**Rattus norvegicus Fibroblast activation protein, alpha (Fap)**

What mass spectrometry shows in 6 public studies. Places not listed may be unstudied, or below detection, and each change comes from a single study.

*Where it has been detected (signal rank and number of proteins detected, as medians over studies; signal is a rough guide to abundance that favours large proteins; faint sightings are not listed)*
- biotube graft; no. 230 of 1600 (1 study)
- bone marrow mesenchymal stromal cells; no. 1800 of 7300 (1 study)
- submandibular gland; no. 2500 of 4700 (1 study)
- heart; no. 4700 of 6700 (1 study)

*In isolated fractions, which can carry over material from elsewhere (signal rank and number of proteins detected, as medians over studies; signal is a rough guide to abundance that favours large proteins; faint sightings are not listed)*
- kidney, mitochondria; no. 200 of 810 (1 study)

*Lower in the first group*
- angiotumoroid (tumor cells plus microvascular fragments) vs microvascular fragment spheroid — angiotumoroids of primary rat breast tumor cells co-cultured with adipose-derived microvascular fragments in low-attachment culture vs spheroids of rat adipose-derived microvascular fragments grown in low-attachment culture — quantified only in MVF spheroid (n=4)